Probable serine/threonine-protein kinase KCC4 (KCC4), Saccharomyces cerevisiae

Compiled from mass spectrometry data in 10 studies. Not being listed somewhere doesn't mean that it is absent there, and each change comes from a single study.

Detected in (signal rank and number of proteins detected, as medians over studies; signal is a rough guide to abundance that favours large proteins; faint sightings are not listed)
  cultured cells; rank 2400 of 3900 (7 studies, 180 to 3100)

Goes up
  Saccharomyces cerevisiae anchor-away strain cells; 42 °C for 30 min vs 25 °C, Hsf1-depleted Msn2/4-deleted cells: 2.9× (n=3)
  Saccharomyces cerevisiae anchor-away strain cells; Hsf1 depletion with Msn2/Msn4 deletion vs control strain, at 42 °C for 30 min: 2.1× (n=3)

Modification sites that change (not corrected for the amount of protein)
  S296 phosphorylation (P25389): Saccharomyces cerevisiae BY4741 cells; starvation vs exponential growth: 6.3× lower (n=2)
  S421 phosphorylation (P25389): Saccharomyces cerevisiae wild-type cells grown in synthetic dextrose complete medium; nitrogen starvation vs exponential growth, wild type: 2.2× lower (n=6)
  S439 phosphorylation (P25389): Saccharomyces cerevisiae cells grown in synthetic dextrose complete medium; rim15 deletion vs wild type, both treated with rapamycin for 1 h: 2.2× lower (n=3)
  S497 phosphorylation (P25389): Saccharomyces cerevisiae BY4741 cells; starvation vs exponential growth: 1.5× lower (n=2)
  S558 phosphorylation (P25389): Saccharomyces cerevisiae cells grown in synthetic dextrose complete medium; rapamycin for 1 h vs untreated, in npr1 deletion cells: 1.5× lower (n=3)
  S679 phosphorylation (P25389): Saccharomyces cerevisiae wild-type cells grown in synthetic dextrose complete medium; nitrogen starvation vs exponential growth, wild type: 1.6× higher (n=6)
  S707 phosphorylation (P25389): Saccharomyces cerevisiae wild-type cells grown in synthetic dextrose complete medium; nitrogen starvation vs exponential growth, wild type: 1.6× lower (n=6)
  S707 phosphorylation (P25389): Saccharomyces cerevisiae BY4741 cells; starvation vs exponential growth: 2.2× higher (n=2)
  S825 phosphorylation (P25389): Saccharomyces cerevisiae wild-type cells grown in synthetic dextrose complete medium; nitrogen starvation vs exponential growth, wild type: 4.3× lower (n=6)
  S838 phosphorylation (P25389): Saccharomyces cerevisiae BY4741 cells; starvation vs exponential growth: quantified only in Exponential (n=2)
  S841 phosphorylation (P25389): Saccharomyces cerevisiae BY4741 cells; starvation vs exponential growth: quantified only in Exponential (n=2)
  S848 phosphorylation (P25389): Saccharomyces cerevisiae wild-type cells grown in synthetic dextrose complete medium; nitrogen starvation vs exponential growth, wild type: 1.5× higher (n=6)
  S894 phosphorylation (P25389): Saccharomyces cerevisiae BY4741 cells; starvation vs exponential growth: quantified only in Exponential (n=2)
  T390 phosphorylation (P25389): Saccharomyces cerevisiae wild-type cells grown in synthetic dextrose complete medium; nitrogen starvation vs exponential growth, wild type: 3.9× lower (n=6)
  T407 phosphorylation (P25389): Saccharomyces cerevisiae wild-type cells grown in synthetic dextrose complete medium; nitrogen starvation vs exponential growth, wild type: 2.1× lower (n=6)